# O42134, Calcium-activated neutral proteinase small subunit, Gallus gallus

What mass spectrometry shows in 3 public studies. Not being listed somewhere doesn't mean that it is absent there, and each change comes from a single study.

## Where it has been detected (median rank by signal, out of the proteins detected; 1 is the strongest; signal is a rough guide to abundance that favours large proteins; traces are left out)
- breast muscle: #500 of 1300 (1 study)
- chondrogenic micromass culture: #1300 of 5900 (1 study)
- embryonic fibroblasts: #1300 of 2300 (1 study)

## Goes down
- day 6 vs day 1 of chondrogenic culture — chondrogenic micromass cultures from chicken embryonic limb bud chondroprogenitor cells — 2.2x (n=3)